== Large ribosomal subunit protein uL13 (rplM), Cupriavidus metallidurans ==

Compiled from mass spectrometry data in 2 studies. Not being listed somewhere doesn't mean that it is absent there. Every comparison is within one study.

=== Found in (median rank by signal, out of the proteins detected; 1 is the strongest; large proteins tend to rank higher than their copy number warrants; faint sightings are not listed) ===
* cultured cells | #350 of 1900 (2 studies, 310 to 390)

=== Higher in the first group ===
* copper ions (3 days) vs untreated, in Cupriavidus metallidurans CH34 cells in mineral water: 2.5-fold (n=3)
* copper ions (4 days) vs untreated, in Cupriavidus metallidurans CH34 cells in mineral water: 3.1-fold (n=3)